**Chlorocebus sabaeus RNA binding motif protein 47 (RBM47) [A0A0D9RWW2]**

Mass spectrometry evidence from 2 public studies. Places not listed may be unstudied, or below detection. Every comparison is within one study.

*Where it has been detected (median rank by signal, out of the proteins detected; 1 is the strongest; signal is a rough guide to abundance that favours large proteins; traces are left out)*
• Vero E6 cells [rank 2200 of 6100 (1 study)]
• Vero E6 cells (Chlorocebus sabaeus with Severe acute respiratory syndrome coronavirus 2) [rank 2400 of 5300 (2 studies, 1500 to 3300)]

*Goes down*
• SARS-CoV-2 infection (24 h) vs mock [Vero E6 African green monkey kidney cells]: 1.5-fold (n=3)